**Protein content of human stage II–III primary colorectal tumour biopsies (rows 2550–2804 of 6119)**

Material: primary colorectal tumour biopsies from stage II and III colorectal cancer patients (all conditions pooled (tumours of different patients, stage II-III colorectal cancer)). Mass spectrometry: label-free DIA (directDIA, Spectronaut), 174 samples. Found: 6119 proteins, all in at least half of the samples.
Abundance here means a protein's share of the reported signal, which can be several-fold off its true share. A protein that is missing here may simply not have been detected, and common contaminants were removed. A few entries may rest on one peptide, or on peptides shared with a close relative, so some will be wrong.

| gene | description | abundance (ppm) | seen in |
| --- | --- | --- | --- |
| TMED4 | Transmembrane emp24 domain-containing protein 4 | 88 | 173/174 |
| EXOC4 | Exocyst complex component 4 | 88 | 173/174 |
| PUS7 | Pseudouridylate synthase 7 homolog | 88 | 172/174 |
| CCDC43 | Coiled-coil domain-containing protein 43 | 88 | 166/174 |
| CFAP20 | Cilia- and flagella-associated protein 20 | 88 | 171/174 |
| PRDM2 | PR domain zinc finger protein 2 | 88 | 123/174 |
| BCAR1 | Breast cancer anti-estrogen resistance protein 1 | 88 | 166/174 |
| AIMP1 | Aminoacyl tRNA synthase complex-interacting multifunctional protein 1 | 88 | 168/174 |
| CRIP2 | Cysteine-rich protein 2 | 87 | 173/174 |
| PRKCI | Protein kinase C iota type | 87 | 162/174 |
| ITGAX | Integrin alpha-X | 87 | 163/174 |
| RBM34 | RNA-binding protein 34 | 87 | 170/174 |
| CISD1 | CDGSH iron-sulfur domain-containing protein 1 | 87 | 166/174 |
| DNAH5 | Dynein axonemal heavy chain 5 | 87 | 150/174 |
| THOC7 | THO complex subunit 7 | 87 | 168/174 |
| RNF14 | E3 ubiquitin-protein ligase RNF14 | 87 | 115/174 |
| AGT | Angiotensinogen | 87 | 173/174 |
| PMM2 | Phosphomannomutase 2 | 87 | 173/174 |
| MAGOH | Protein mago nashi homolog | 87 | 171/174 |
| RBBP5 | Retinoblastoma-binding protein 5 | 87 | 168/174 |
| EBNA1BP2 | Probable rRNA-processing protein EBP2 | 87 | 164/174 |
| NELFCD | Negative elongation factor C/D | 87 | 173/174 |
| SH3GLB2 | Endophilin-B2 | 87 | 169/174 |
| TNS3 | Tensin-3 | 87 | 174/174 |
| UTP18 | U3 small nucleolar RNA-associated protein 18 homolog | 87 | 170/174 |
| SH3GL1 | Endophilin-A2 | 87 | 168/174 |
| CDK5RAP3 | CDK5 regulatory subunit-associated protein 3 | 87 | 174/174 |
| PPP3CB | Serine/threonine-protein phosphatase 2B catalytic subunit beta isoform | 87 | 163/174 |
| TPD52L1 | Tumor protein D53 | 87 | 155/174 |
| VPS26B | Vacuolar protein sorting-associated protein 26B | 87 | 173/174 |
| MRPL23 | Large ribosomal subunit protein uL23m | 87 | 163/174 |
| UTRN | Utrophin | 87 | 174/174 |
| WDR11 | WD repeat-containing protein 11 | 87 | 172/174 |
| EPB41 | Protein 4.1 | 87 | 172/174 |
| ABCC4 | ATP-binding cassette sub-family C member 4 | 87 | 171/174 |
| PNPLA6 | Patatin-like phospholipase domain-containing protein 6 | 87 | 163/174 |
| PBXIP1 | Pre-B-cell leukemia transcription factor-interacting protein 1 | 87 | 170/174 |
| FUT6 | 4-galactosyl-N-acetylglucosaminide 3-alpha-L-fucosyltransferase FUT6 | 87 | 155/174 |
| NT5C2 | Cytosolic purine 5'-nucleotidase | 87 | 174/174 |
| PANK4 | 4'-phosphopantetheine phosphatase | 87 | 171/174 |
| CFH | Complement factor H | 87 | 174/174 |
| SAAL1 | Protein SAAL1 | 87 | 165/174 |
| PECAM1 | Platelet endothelial cell adhesion molecule | 87 | 173/174 |
| PLPBP | Pyridoxal phosphate homeostasis protein | 87 | 173/174 |
| REG4 | Regenerating islet-derived protein 4 | 87 | 135/174 |
| ROCK1 | Rho-associated protein kinase 1 | 87 | 169/174 |
| FBP1 | Fructose-1,6-bisphosphatase 1 | 86 | 174/174 |
| MTREX | Exosome RNA helicase MTR4 | 86 | 174/174 |
| GAR1 | H/ACA ribonucleoprotein complex subunit 1 | 86 | 171/174 |
| NUP54 | Nucleoporin p54 | 86 | 172/174 |
| LDAH | Lipid droplet-associated hydrolase | 86 | 166/174 |
| DLD | Dihydrolipoyl dehydrogenase, mitochondrial | 86 | 174/174 |
| PDK3 | [Pyruvate dehydrogenase (acetyl-transferring)] kinase isozyme 3, mitochondrial | 86 | 172/174 |
| PDF | Peptide deformylase, mitochondrial | 86 | 143/174 |
| EIF4EBP1 | Eukaryotic translation initiation factor 4E-binding protein 1 | 86 | 167/174 |
| RABGAP1 | Rab GTPase-activating protein 1 | 86 | 172/174 |
| SEC24A | Protein transport protein Sec24A | 86 | 174/174 |
| WDR36 | WD repeat-containing protein 36 | 86 | 173/174 |
| MANBA | Beta-mannosidase | 86 | 166/174 |
| CPSF2 | Cleavage and polyadenylation specificity factor subunit 2 | 86 | 173/174 |
| LSM12 | Protein LSM12 | 86 | 171/174 |
| RMDN3 | Regulator of microtubule dynamics protein 3 | 86 | 170/174 |
| UBA6 | Ubiquitin-like modifier-activating enzyme 6 | 86 | 174/174 |
| NME3 | Nucleoside diphosphate kinase 3 | 86 | 162/174 |
| NAPRT | Nicotinate phosphoribosyltransferase | 86 | 170/174 |
| NUP88 | Nuclear pore complex protein Nup88 | 86 | 174/174 |
| MICAL2 | [F-actin]-monooxygenase MICAL2 | 86 | 159/174 |
| RMND1 | Required for meiotic nuclear division protein 1 homolog | 86 | 163/174 |
| SART1 | U4/U6.U5 tri-snRNP-associated protein 1 | 86 | 174/174 |
| PTPN23 | Tyrosine-protein phosphatase non-receptor type 23 | 86 | 172/174 |
| ELN | Elastin | 86 | 142/174 |
| UBXN4 | UBX domain-containing protein 4 | 85 | 172/174 |
| TUBGCP3 | Gamma-tubulin complex component 3 | 85 | 171/174 |
| TGFB1I1 | Transforming growth factor beta-1-induced transcript 1 protein | 85 | 165/174 |
| RNF2 | E3 ubiquitin-protein ligase RING2 | 85 | 139/174 |
| SIN3A | Paired amphipathic helix protein Sin3a | 85 | 171/174 |
| WDR4 | tRNA (guanine-N(7)-)-methyltransferase non-catalytic subunit WDR4 | 85 | 172/174 |
| SEC61A1 | Protein transport protein Sec61 subunit alpha isoform 1 | 85 | 165/174 |
| ITPR3 | Inositol 1,4,5-trisphosphate-gated calcium channel ITPR3 | 85 | 174/174 |
| GTPBP1 | GTP-binding protein 1 | 85 | 174/174 |
| SLTM | SAFB-like transcription modulator | 85 | 162/174 |
| PBK | Lymphokine-activated killer T-cell-originated protein kinase | 85 | 151/174 |
| TBC1D17 | TBC1 domain family member 17 | 85 | 142/174 |
| CAB39L | Calcium-binding protein 39-like | 85 | 145/174 |
| RPL27 | Large ribosomal subunit protein eL27 | 85 | 173/174 |
| COA4 | Cytochrome c oxidase assembly factor 4 homolog, mitochondrial | 85 | 143/174 |
| ILK | Scaffold protein ILK | 85 | 173/174 |
| C1QA | Complement C1q subcomponent subunit A | 85 | 173/174 |
| CENPV | Centromere protein V | 85 | 172/174 |
| NIPSNAP3A | Protein NipSnap homolog 3A | 85 | 174/174 |
| USP24 | Ubiquitin carboxyl-terminal hydrolase 24 | 85 | 172/174 |
| PRPSAP2 | Phosphoribosyl pyrophosphate synthase-associated protein 2 | 85 | 174/174 |
| MRPL3 | Large ribosomal subunit protein uL3m | 85 | 174/174 |
| SPINT1 | Kunitz-type protease inhibitor 1 | 85 | 167/174 |
| IFI16 | Gamma-interferon-inducible protein 16 | 85 | 173/174 |
| IFIH1 | Interferon-induced helicase C domain-containing protein 1 | 85 | 156/174 |
| TBCE | Tubulin-specific chaperone E | 85 | 168/174 |
| STAT2 | Signal transducer and activator of transcription 2 | 85 | 171/174 |
| ENDOG | Endonuclease G, mitochondrial | 85 | 153/174 |
| NCBP3 | Nuclear cap-binding protein subunit 3 | 85 | 164/174 |
| HDGFL2 | Hepatoma-derived growth factor-related protein 2 | 85 | 170/174 |
| AP1S1 | AP-1 complex subunit sigma-1A | 85 | 172/174 |
| OGFR | Opioid growth factor receptor | 85 | 173/174 |
| UBQLN1 | Ubiquilin-1 | 84 | 174/174 |
| ITCH | E3 ubiquitin-protein ligase Itchy homolog | 84 | 172/174 |
| AFM | Afamin | 84 | 172/174 |
| GMPPA | Mannose-1-phosphate guanylyltransferase regulatory subunit alpha | 84 | 174/174 |
| PPP1CB | Serine/threonine-protein phosphatase PP1-beta catalytic subunit | 84 | 173/174 |
| PPIG | Peptidyl-prolyl cis-trans isomerase G | 84 | 167/174 |
| FAM177A1 | Protein FAM177A1 | 84 | 150/174 |
| HS1BP3 | HCLS1-binding protein 3 | 84 | 167/174 |
| RNASE2 | Non-secretory ribonuclease | 84 | 153/174 |
| CPPED1 | Serine/threonine-protein phosphatase CPPED1 | 84 | 167/174 |
| PRKCD | Protein kinase C delta type | 84 | 174/174 |
| MESD | LRP chaperone MESD | 84 | 172/174 |
| LIG3 | DNA ligase 3 | 84 | 173/174 |
| NOP10 | H/ACA ribonucleoprotein complex subunit 3 | 84 | 167/174 |
| FKBP11 | Peptidyl-prolyl cis-trans isomerase FKBP11 | 84 | 172/174 |
| PPP5C | Serine/threonine-protein phosphatase 5 | 84 | 174/174 |
| EPDR1 | Mammalian ependymin-related protein 1 | 84 | 164/174 |
| PPIL4 | Peptidyl-prolyl cis-trans isomerase-like 4 | 84 | 167/174 |
| SLC4A1AP | Kanadaptin | 84 | 170/174 |
| LIN7C | Protein lin-7 homolog C | 84 | 173/174 |
| LMO7 | LIM domain only protein 7 | 84 | 174/174 |
| INTS5 | Integrator complex subunit 5 | 84 | 165/174 |
| STX8 | Syntaxin-8 | 84 | 162/174 |
| GTF2B | Transcription initiation factor IIB | 84 | 148/174 |
| FDXR | NADPH:adrenodoxin oxidoreductase, mitochondrial | 84 | 174/174 |
| EGFR | Epidermal growth factor receptor | 84 | 146/174 |
| PPP1R2/PPP1R2B | Protein phosphatase inhibitor 2 | 83 | 144/174 |
| CDKN2AIP | CDKN2A-interacting protein | 83 | 173/174 |
| GBP2 | Guanylate-binding protein 2 | 83 | 154/174 |
| RRS1 | Ribosome biogenesis regulatory protein homolog | 83 | 174/174 |
| DYNLL1 | Dynein light chain 1, cytoplasmic | 83 | 171/174 |
| LZTFL1 | Leucine zipper transcription factor-like protein 1 | 83 | 173/174 |
| ARPC1A | Actin-related protein 2/3 complex subunit 1A | 83 | 174/174 |
| PAAF1 | Proteasomal ATPase-associated factor 1 | 83 | 157/174 |
| PRPF4 | U4/U6 small nuclear ribonucleoprotein Prp4 | 83 | 168/174 |
| ARHGAP17 | Rho GTPase-activating protein 17 | 83 | 173/174 |
| PSMD10 | 26S proteasome non-ATPase regulatory subunit 10 | 83 | 173/174 |
| RRM2 | Ribonucleoside-diphosphate reductase subunit M2 | 83 | 172/174 |
| RAB3GAP1 | Rab3 GTPase-activating protein catalytic subunit | 83 | 173/174 |
| IGBP1 | Immunoglobulin-binding protein 1 | 83 | 173/174 |
| RAB8B | Ras-related protein Rab-8B | 83 | 163/174 |
| SUPT6H | Transcription elongation factor SPT6 | 83 | 166/174 |
| POLR3A | DNA-directed RNA polymerase III subunit RPC1 | 83 | 152/174 |
| SNW1 | SNW domain-containing protein 1 | 83 | 171/174 |
| LPCAT1 | Lysophosphatidylcholine acyltransferase 1 | 83 | 159/174 |
| COQ5 | 2-methoxy-6-polyprenyl-1,4-benzoquinol methylase, mitochondrial | 83 | 168/174 |
| PTPN1 | Tyrosine-protein phosphatase non-receptor type 1 | 83 | 173/174 |
| GALNT6 | Polypeptide N-acetylgalactosaminyltransferase 6 | 83 | 167/174 |
| NUP214 | Nuclear pore complex protein Nup214 | 83 | 172/174 |
| GALK2 | N-acetylgalactosamine kinase | 83 | 163/174 |
| IQSEC3 | IQ motif and SEC7 domain-containing protein 3 | 83 | 96/174 |
| BAG3 | BAG family molecular chaperone regulator 3 | 83 | 167/174 |
| TRAPPC4 | Trafficking protein particle complex subunit 4 | 83 | 169/174 |
| CES1 | Liver carboxylesterase 1 | 83 | 171/174 |
| AASDHPPT | L-aminoadipate-semialdehyde dehydrogenase-phosphopantetheinyl transferase | 82 | 162/174 |
| TMX2 | Thioredoxin-related transmembrane protein 2 | 82 | 172/174 |
| ATG3 | Ubiquitin-like-conjugating enzyme ATG3 | 82 | 173/174 |
| C11orf54 | Ester hydrolase C11orf54 | 82 | 172/174 |
| GOLPH3 | Golgi phosphoprotein 3 | 82 | 174/174 |
| DNAJC2 | DnaJ homolog subfamily C member 2 | 82 | 171/174 |
| USP39 | Ubiquitin carboxyl-terminal hydrolase 39 | 82 | 173/174 |
| LAMA5 | Laminin subunit alpha-5 | 82 | 174/174 |
| BCAM | Basal cell adhesion molecule | 82 | 151/174 |
| GOLPH3L | Golgi phosphoprotein 3-like | 82 | 172/174 |
| BAK1 | Bcl-2 homologous antagonist/killer | 82 | 114/174 |
| RNF13 | E3 ubiquitin-protein ligase RNF13 | 82 | 122/174 |
| GUK1 | Guanylate kinase | 82 | 172/174 |
| MYEF2 | Myelin expression factor 2 | 82 | 158/174 |
| STX4 | Syntaxin-4 | 82 | 159/174 |
| SCYL1 | N-terminal kinase-like protein | 82 | 173/174 |
| FMOD | Fibromodulin | 82 | 160/174 |
| PTCD3 | Small ribosomal subunit protein mS39 | 82 | 168/174 |
| CELF1 | CUGBP Elav-like family member 1 | 82 | 171/174 |
| DDX50 | ATP-dependent RNA helicase DDX50 | 82 | 166/174 |
| TAP1 | Antigen peptide transporter 1 | 82 | 174/174 |
| CLIC5 | Chloride intracellular channel protein 5 | 82 | 171/174 |
| HDHD3 | Haloacid dehalogenase-like hydrolase domain-containing protein 3 | 82 | 173/174 |
| GRB2 | Growth factor receptor-bound protein 2 | 82 | 173/174 |
| DCTN3 | Dynactin subunit 3 | 82 | 170/174 |
| CMPK2 | UMP-CMP kinase 2, mitochondrial | 82 | 141/174 |
| SPPL2A | Signal peptide peptidase-like 2A | 82 | 173/174 |
| IL18 | Interleukin-18 | 82 | 172/174 |
| RAB6D | Ras-related protein Rab-6D | 82 | 160/174 |
| BROX | BRO1 domain-containing protein BROX | 82 | 173/174 |
| WIPF1 | WAS/WASL-interacting protein family member 1 | 82 | 161/174 |
| NOL10 | Nucleolar protein 10 | 82 | 170/174 |
| NTPCR | Cancer-related nucleoside-triphosphatase | 82 | 173/174 |
| TES | Testin | 81 | 164/174 |
| EHHADH | Peroxisomal bifunctional enzyme | 81 | 167/174 |
| TPRKB | EKC/KEOPS complex subunit TPRKB | 81 | 168/174 |
| XPO7 | Exportin-7 | 81 | 174/174 |
| SULT1A1 | Sulfotransferase 1A1 | 81 | 167/174 |
| SMIM20 | Small integral membrane protein 20 | 81 | 147/174 |
| KANK2 | KN motif and ankyrin repeat domain-containing protein 2 | 81 | 170/174 |
| PTPN3 | Tyrosine-protein phosphatase non-receptor type 3 | 81 | 143/174 |
| CTBP1 | C-terminal-binding protein 1 | 81 | 170/174 |
| VTA1 | Vacuolar protein sorting-associated protein VTA1 homolog | 81 | 173/174 |
| SLC5A6 | Sodium-dependent multivitamin transporter | 81 | 131/174 |
| TFCP2 | Alpha-globin transcription factor CP2 | 81 | 170/174 |
| TBRG4 | FAST kinase domain-containing protein 4 | 81 | 174/174 |
| NAA50 | N-alpha-acetyltransferase 50 | 81 | 169/174 |
| CHD8 | Chromodomain-helicase-DNA-binding protein 8 | 81 | 170/174 |
| DCUN1D1 | DCN1-like protein 1 | 81 | 173/174 |
| AHCTF1 | Protein ELYS | 81 | 174/174 |
| KLKB1 | Plasma kallikrein | 81 | 163/174 |
| NES | Nestin | 81 | 172/174 |
| SCRN3 | Secernin-3 | 81 | 146/174 |
| DERL1 | Derlin-1 | 81 | 101/174 |
| ABHD10 | Palmitoyl-protein thioesterase ABHD10, mitochondrial | 81 | 174/174 |
| PDIA5 | Protein disulfide-isomerase A5 | 81 | 174/174 |
| SCARB2 | Lysosome membrane protein 2 | 81 | 174/174 |
| IGHV3-64D | Immunoglobulin heavy variable 3-64D | 81 | 131/174 |
| SLC12A7 | Solute carrier family 12 member 7 | 81 | 162/174 |
| SMTN | Smoothelin | 81 | 159/174 |
| RRAGA | Ras-related GTP-binding protein A | 81 | 162/174 |
| MDC1 | Mediator of DNA damage checkpoint protein 1 | 81 | 169/174 |
| PPP4R3A | Serine/threonine-protein phosphatase 4 regulatory subunit 3A | 81 | 173/174 |
| TMEM258 | Dolichyl-diphosphooligosaccharide--protein glycosyltransferase subunit TMEM258 | 81 | 154/174 |
| POLA1 | DNA polymerase alpha catalytic subunit | 81 | 172/174 |
| AKAP8 | A-kinase anchor protein 8 | 81 | 161/174 |
| APPL2 | DCC-interacting protein 13-beta | 81 | 162/174 |
| DDAH2 | Putative hydrolase DDAH2 | 81 | 166/174 |
| SYNRG | Synergin gamma | 81 | 159/174 |
| IGF2BP2 | Insulin-like growth factor 2 mRNA-binding protein 2 | 81 | 172/174 |
| ENOSF1 | Mitochondrial enolase superfamily member 1 | 81 | 138/174 |
| EIF2B3 | Translation initiation factor eIF2B subunit gamma | 81 | 173/174 |
| MMP14 | Matrix metalloproteinase-14 | 81 | 162/174 |
| OAS1 | 2'-5'-oligoadenylate synthase 1 | 81 | 162/174 |
| FAU | Ubiquitin-like FUBI-ribosomal protein eS30 fusion protein | 80 | 142/174 |
| ELMOD2 | ELMO domain-containing protein 2 | 80 | 168/174 |
| IGLL5 | Immunoglobulin lambda-like polypeptide 5 | 80 | 119/174 |
| CWF19L1 | CWF19-like protein 1 | 80 | 173/174 |
| CFTR | Cystic fibrosis transmembrane conductance regulator | 80 | 163/174 |
| QTRT1 | Queuine tRNA-ribosyltransferase catalytic subunit 1 | 80 | 169/174 |
| MTMR6 | Phosphatidylinositol-3,5-bisphosphate 3-phosphatase MTMR6 | 80 | 142/174 |
| GGA1 | ADP-ribosylation factor-binding protein GGA1 | 80 | 158/174 |
| CHI3L1 | Chitinase-3-like protein 1 | 80 | 125/174 |
| VPS13A | Intermembrane lipid transfer protein VPS13A | 80 | 168/174 |
| ABCD3 | ATP-binding cassette sub-family D member 3 | 80 | 171/174 |
| NCAPD3 | Condensin-2 complex subunit D3 | 80 | 161/174 |
| LRRC57 | Leucine-rich repeat-containing protein 57 | 80 | 171/174 |
| AKAP13 | A-kinase anchor protein 13 | 80 | 171/174 |
| BNIP1 | Vesicle transport protein SEC20 | 80 | 163/174 |
| NCAPG | Condensin complex subunit 3 | 80 | 169/174 |
| DUSP23 | Dual specificity protein phosphatase 23 | 80 | 151/174 |
| ABCF3 | ATP-binding cassette sub-family F member 3 | 80 | 169/174 |
| BTF3 | Transcription factor BTF3 | 80 | 173/174 |
| NHLRC3 | NHL repeat-containing protein 3 | 80 | 172/174 |
| TNPO3 | Transportin-3 | 80 | 171/174 |
| STRN | Striatin | 80 | 165/174 |
| TMED1 | Transmembrane emp24 domain-containing protein 1 | 80 | 171/174 |
| GOLM2 | Protein GOLM2 | 80 | 151/174 |